## RNA-binding La domain-containing protein (NCU08295), Neurospora crassa [Q7SA91]

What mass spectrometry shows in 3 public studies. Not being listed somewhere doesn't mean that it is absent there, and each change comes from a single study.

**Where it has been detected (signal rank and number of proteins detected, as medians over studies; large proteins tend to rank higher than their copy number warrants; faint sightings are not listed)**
cultured cells; no. 660 of 3200 (2 studies, 650 to 680)
conidia; no. 760 of 3600 (1 study)
mycelium; no. 810 of 3600 (1 study)